Syntaxin 1A (STX1A) in Macaca fascicularis

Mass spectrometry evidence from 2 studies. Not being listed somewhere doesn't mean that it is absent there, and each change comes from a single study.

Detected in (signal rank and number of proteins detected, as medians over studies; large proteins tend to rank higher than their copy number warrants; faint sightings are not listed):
- cerebral cortex; no. 76 of 5300 (1 study)
- spinal cord; no. 1400 of 5200 (1 study)

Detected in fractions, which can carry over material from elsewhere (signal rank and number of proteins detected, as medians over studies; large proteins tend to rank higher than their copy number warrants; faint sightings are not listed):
- cerebral cortex, synaptosomes; no. 240 of 7900 (1 study)